== HNRNPH2, Heterogeneous nuclear ribonucleoprotein H2, Canis lupus ==

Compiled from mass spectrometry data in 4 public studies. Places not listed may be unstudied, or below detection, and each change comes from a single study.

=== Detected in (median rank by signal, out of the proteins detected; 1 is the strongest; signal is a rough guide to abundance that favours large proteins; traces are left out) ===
endothelial colony-forming cells — no. 850 of 7200 (1 study)
mammary tumor — no. 620 of 2000 (1 study)

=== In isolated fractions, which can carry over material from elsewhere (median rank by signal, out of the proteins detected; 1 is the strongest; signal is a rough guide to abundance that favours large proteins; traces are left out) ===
jejunum, mucus — no. 470 of 3500 (1 study)
ileum, mucus — no. 470 of 3100 (1 study)
duodenum, mucus — no. 520 of 3300 (1 study)
distal colon, mucus — no. 630 of 3600 (1 study)
proximal colon, mucus — no. 610 of 3200 (1 study)
cecum, mucus — no. 760 of 2700 (1 study)

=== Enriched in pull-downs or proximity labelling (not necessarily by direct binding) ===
anti-GFP pull-downs from MDCK-C7 cells expressing tagged human claudins or GFP; claudin 5 pull-down vs GFP alone: 2.5-fold (n=4)